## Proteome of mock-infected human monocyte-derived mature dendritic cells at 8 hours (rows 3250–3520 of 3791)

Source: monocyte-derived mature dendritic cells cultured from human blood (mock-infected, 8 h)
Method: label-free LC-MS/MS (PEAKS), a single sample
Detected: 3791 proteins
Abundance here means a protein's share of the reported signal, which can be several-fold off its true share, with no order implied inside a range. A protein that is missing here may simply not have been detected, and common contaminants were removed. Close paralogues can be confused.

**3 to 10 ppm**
symbol	matched species
AACS	Homo sapiens
ABI3	Homo sapiens
ACSF3	Homo sapiens
ACTB	Homo sapiens
ACY1	Homo sapiens
AFDN	Homo sapiens
AFTPH	Homo sapiens
AGO1	Homo sapiens
AMDHD2	Homo sapiens
AMPD3	Homo sapiens
ANKRD27	Homo sapiens
AP4E1	Homo sapiens
AQR	Homo sapiens
ARFGAP3	Homo sapiens
ARHGEF17	Homo sapiens
ARL6IP4	Homo sapiens
ARMC10	Homo sapiens
ASAP2	Homo sapiens
ASRGL1	Homo sapiens
ATG101	Homo sapiens
ATG2A	Homo sapiens
ATL1	Homo sapiens
ATP9B	Homo sapiens
BCS1L	Homo sapiens
BDH1	Homo sapiens
BLOC1S3	Homo sapiens
BNIP2	Homo sapiens
BRD4	Homo sapiens
BSDC1	Homo sapiens
C12orf43	Homo sapiens
C18orf8	Homo sapiens
C19orf25	Homo sapiens
C1orf122	Homo sapiens
C3	Homo sapiens
CAD	Homo sapiens
CASP6	Homo sapiens
CBFB	Homo sapiens
CC2D1A	Homo sapiens
CCDC50	Homo sapiens
CD1C	Homo sapiens
CD200R1	Homo sapiens
CDC23	Homo sapiens
CDC73	Homo sapiens
CDK12	Homo sapiens
CDKN1B	Homo sapiens
CIC	Homo sapiens
CLASP2	Homo sapiens
CLTCL1	Homo sapiens
CLUH	Homo sapiens
CMC1	Homo sapiens
CNOT10	Homo sapiens
CNOT7	Homo sapiens
COG2	Homo sapiens
COMMD5	Homo sapiens
COMMD7	Homo sapiens
CPSF2	Homo sapiens
CRAT	Homo sapiens
CREB1	Homo sapiens
CTPS2	Homo sapiens
CWC15	Homo sapiens
CXorf38	Homo sapiens
CXXC4	Homo sapiens
DDB2	Homo sapiens
DDX18	Homo sapiens
DDX24	Homo sapiens
DENND1A	Homo sapiens
DENND4A	Homo sapiens
DOHH	Homo sapiens
EIF2AK2	Homo sapiens
EIF2B4	Homo sapiens
EIPR1	Homo sapiens
ELF1	Homo sapiens
ENOSF1	Homo sapiens
ERI3	Homo sapiens
ERLIN1	Homo sapiens
EXOC2	Homo sapiens
EXOC6	Homo sapiens
EXOSC3	Homo sapiens
EXOSC4	Homo sapiens
FAM177A1	Homo sapiens
FARP2	Homo sapiens
FAS	Homo sapiens
FECH	Homo sapiens
FERMT1	Homo sapiens
FMR1	Homo sapiens
FNTB	Homo sapiens
FOXO3	Homo sapiens
GATAD2B	Homo sapiens
GCSAM	Homo sapiens
GDAP2	Homo sapiens
GEMIN4	Homo sapiens
GFER	Homo sapiens
GGPS1	Homo sapiens
GGT5	Homo sapiens
GPHN	Homo sapiens
HNRNPLL	Homo sapiens
HPS6	Homo sapiens
HSPA14	Homo sapiens
HTATSF1	Homo sapiens
HYPK	Homo sapiens
IGSF3	Homo sapiens
IMPACT	Homo sapiens
INPP5B	Homo sapiens
IPO4	Homo sapiens
IREB2	Homo sapiens
ITCH	Homo sapiens
JAK1	Homo sapiens
JAK2	Homo sapiens
KAT7	Homo sapiens
KDM2B	Homo sapiens
KDM3B	Homo sapiens
KIAA2013	Homo sapiens
KIF3B	Homo sapiens
KLC2	Homo sapiens
KLC4	Homo sapiens
KLF13	Homo sapiens
LAIR1	Homo sapiens
LARP4	Homo sapiens
LAT2	Homo sapiens
LCMT1	Homo sapiens
LCP2	Homo sapiens
LHPP	Homo sapiens
LPGAT1	Homo sapiens
LRMP	Homo sapiens
LRRC40	Homo sapiens
LRRC8C	Homo sapiens
LUC7L	Homo sapiens
MAP3K1	Homo sapiens
MAPK9	Homo sapiens
MAPKAPK2	Homo sapiens
MCM5	Homo sapiens
MCUR1	Homo sapiens
MMP25	Homo sapiens
MPP1	Homo sapiens
MRI1	Homo sapiens
MRPL13	Homo sapiens
MRPL14	Homo sapiens
MRPL47	Homo sapiens
MRPS23	Homo sapiens
MTOR	Homo sapiens
MYBBP1A	Homo sapiens
NAA16	Homo sapiens
NAAA	Homo sapiens
NADK	Homo sapiens
NCOR2	Homo sapiens
NEDD8	Homo sapiens
NFS1	Homo sapiens
NIPBL	Homo sapiens
NOL9	Homo sapiens
NR3C1	Homo sapiens
NUP205	Homo sapiens
NUP85	Homo sapiens
OAS2	Homo sapiens
OAS3	Homo sapiens
OSBP2	Homo sapiens
OSBPL11	Homo sapiens
OXR1	Homo sapiens
OXSM	Homo sapiens
P2RX4	Homo sapiens
P3H1	Homo sapiens
PANK2	Homo sapiens
PAPD5	Homo sapiens
PDE4A	Homo sapiens
PDP1	Homo sapiens
PHKA2	Homo sapiens
PIGU	Homo sapiens
PLA2G4A	Homo sapiens
PLEKHA5	Homo sapiens
PMVK	Homo sapiens
PNKP	Homo sapiens
PNPT1	Homo sapiens
POLR2G	Homo sapiens
POLR2I	Homo sapiens
PPCDC	Homo sapiens
PPFIA1	Homo sapiens
PPIL4	Homo sapiens
PPIP5K2	Homo sapiens
PPM1L	Homo sapiens
PPP1R10	Homo sapiens
PPP1R16B	Homo sapiens
PPTC7	Homo sapiens
PRCC	Homo sapiens
PSME4	Homo sapiens
PTPN9	Homo sapiens
PTPRA	Homo sapiens
PUDP	Homo sapiens
RBM5	Homo sapiens
REPS1	Homo sapiens
RHOT1	Homo sapiens
RINT1	Homo sapiens
RNF40	Homo sapiens
ROCK2	Homo sapiens
ROGDI	Homo sapiens
RRP12	Homo sapiens
RSF1	Homo sapiens
RTF2	Homo sapiens
RUNX3	Homo sapiens
RWDD4	Homo sapiens
SAMD9	Homo sapiens
SCRIB	Homo sapiens
SCRN2	Homo sapiens
SEH1L	Homo sapiens
SLC16A3	Homo sapiens
SLC30A1	Homo sapiens
SLC38A10	Homo sapiens
SLC4A1AP	Homo sapiens
SLC4A2	Homo sapiens
SLC9A7	Homo sapiens
SLMAP	Homo sapiens
SMARCA4	Homo sapiens
SOCS2	Homo sapiens
SPRYD4	Homo sapiens
SRR	Homo sapiens
SSH3	Homo sapiens
STAG1	Homo sapiens
STIM2	Homo sapiens
STK3	Homo sapiens
STK38L	Homo sapiens
STOM	Homo sapiens
STRADA	Homo sapiens
STRIP1	Homo sapiens
STRN4	Homo sapiens
TCERG1	Homo sapiens
TCP11L1	Homo sapiens
THBS1	Homo sapiens
THOC7	Homo sapiens
TIMM10B	Homo sapiens
TJAP1	Homo sapiens
TLR8	Homo sapiens
TMEM214	Homo sapiens
TMEM245	Homo sapiens
TMUB1	Homo sapiens
TNFSF4	Homo sapiens
TNPO2	Homo sapiens
TNRC11	Homo sapiens
TOX4	Homo sapiens
TP53BP1	Homo sapiens
TPRN	Homo sapiens
TRAF6	Homo sapiens
TRAM1	Homo sapiens
TRIM33	Homo sapiens
TRIM38	Homo sapiens
TRIP11	Homo sapiens
TRMT61A	Homo sapiens
TRX2	Human herpesvirus 1
TSC2	Homo sapiens
TSPAN33	Homo sapiens
TTC39A	Homo sapiens
TYK2	Homo sapiens
UBL4A	Homo sapiens
UBXN6	Homo sapiens
UBXN7	Homo sapiens
UL21	Human herpesvirus 1
UL30	Human herpesvirus 1
UMAD1	Homo sapiens
UNC79	Homo sapiens
UQCC2	Homo sapiens
USP19	Homo sapiens
VRK2	Homo sapiens
WDR4	Homo sapiens
WDR45	Homo sapiens
WDR7	Homo sapiens
WDR91	Homo sapiens
WHAMM	Homo sapiens
XAB2	Homo sapiens
XPO4	Homo sapiens
ZC3H11A	Homo sapiens
ZC3H4	Homo sapiens
ZDHHC13	Homo sapiens
ZFR	Homo sapiens
ZGPAT	Homo sapiens